## Sus scrofa ABCB11 – ATP binding cassette subfamily B member 11 [F1S1W3]

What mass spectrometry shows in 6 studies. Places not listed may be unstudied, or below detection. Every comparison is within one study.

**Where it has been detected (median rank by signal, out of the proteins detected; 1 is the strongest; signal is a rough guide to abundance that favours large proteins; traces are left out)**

• liver: rank 1200 of 3700 (2 studies, 500 to 1800)
• peripheral blood mononuclear cells: rank 1600 of 2800 (1 study)

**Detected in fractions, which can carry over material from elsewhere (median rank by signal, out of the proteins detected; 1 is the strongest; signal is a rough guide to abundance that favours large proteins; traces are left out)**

• liver, microsomes: rank 310 of 1800 (1 study)
• liver, microsomes: rank 420 of 1600 (1 study)

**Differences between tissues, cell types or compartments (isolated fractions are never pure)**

• gastrointestinal mucus of adult pig; jejunum vs proximal colon: 1.4-fold higher (n=3)